## SPCC1223.14 (Chorismate synthase) in Schizosaccharomyces pombe

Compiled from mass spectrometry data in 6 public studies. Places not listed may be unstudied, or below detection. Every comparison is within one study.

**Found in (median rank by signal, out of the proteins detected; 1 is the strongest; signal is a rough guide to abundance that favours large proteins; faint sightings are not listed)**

cultured cells  #350 of 1800 (4 studies, 140 to 460)

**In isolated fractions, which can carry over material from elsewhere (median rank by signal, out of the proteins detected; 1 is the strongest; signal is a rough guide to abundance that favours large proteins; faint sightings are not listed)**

cultured cells, culture medium  #330 of 2800 (1 study)

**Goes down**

thiamine (4 h, slp1 repression) vs 0 h — fission yeast p41-nmt1:slp1 cells grown in EMM — 1.5× (n=4)
thiamine (5 h, slp1 repression) vs 0 h — fission yeast p41-nmt1:slp1 cells grown in EMM — 1.6× (n=4)
thiamine (6 h, slp1 repression) vs 0 h — fission yeast p41-nmt1:slp1 cells grown in EMM — 1.8× (n=4)
phosphate-free medium for 4 h vs before starvation — Schizosaccharomyces pombe whole-cell lysates — 1.4×
phosphate-free medium for 8 h vs before starvation — Schizosaccharomyces pombe whole-cell lysates — 1.8×
phosphate-free medium for 12 h vs before starvation — Schizosaccharomyces pombe whole-cell lysates — 2.3×
phosphate-free medium for 24 h vs before starvation — Schizosaccharomyces pombe whole-cell lysates — 2.9×